# suhB – Nus factor SuhB in Pseudomonas aeruginosa

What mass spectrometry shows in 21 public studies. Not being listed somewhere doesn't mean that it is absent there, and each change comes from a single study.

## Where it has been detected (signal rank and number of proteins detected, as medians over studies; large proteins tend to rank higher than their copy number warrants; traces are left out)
  cultured cells (Pseudomonas aeruginosa with Pseudomonas phage WCHPA-P1) | rank 76 of 3400 (1 study)
  cultured cells (Pseudomonas aeruginosa with Pseudomonas phage phiKZ) | rank 200 of 3000 (2 studies, 120 to 270)
  cultured cells | rank 430 of 2700 (16 studies, middle half 270 to 540)
  pellicle biofilm | rank 350 of 1800 (1 study)
  intracellular in epithelial cells (Pseudomonas aeruginosa with Homo sapiens) | rank 540 of 4200 (1 study)

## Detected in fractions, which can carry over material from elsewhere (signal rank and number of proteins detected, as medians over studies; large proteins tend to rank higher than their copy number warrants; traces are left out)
  cultured cells, soluble fraction | rank 200 of 2200 (1 study)
  cultured cells, culture medium | rank 94 of 350 (1 study)
  cultured cells, extracellular vesicles | rank 300 of 1800 (1 study)
  cultured cells, membranes | rank 890 of 3600 (1 study)

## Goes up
  nutrient-replete growth vs 48 h nitrogen starvation [Pseudomonas aeruginosa UCBPP-PA14 cells in MOPS minimal medium]: 2.6× (n=4)

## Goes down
  carbenicillin (4 h) vs untreated 4 h control [Pseudomonas aeruginosa clinical isolate LESB58 grown in cation-adjusted Mueller-Hinton broth]: 1.8× (n=4)